== Cricetulus griseus Galectin (I79_018538) [G3I4Z7] ==

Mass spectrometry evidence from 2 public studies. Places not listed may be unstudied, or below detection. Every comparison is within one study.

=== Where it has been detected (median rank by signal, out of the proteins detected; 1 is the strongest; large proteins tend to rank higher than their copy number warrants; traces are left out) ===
• CHO cells	no. 59 of 1100 (1 study)

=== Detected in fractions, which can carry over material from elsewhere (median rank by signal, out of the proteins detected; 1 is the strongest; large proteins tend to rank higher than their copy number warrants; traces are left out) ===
• CHO cells, subcellular fractions pooled	no. 22 of 4600 (1 study)

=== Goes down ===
• CHO DP-12 cells in fed-batch suspension culture, day 8; concentrated feed (hyperosmolality) vs control medium addition, day 8: 1.5x (n=4)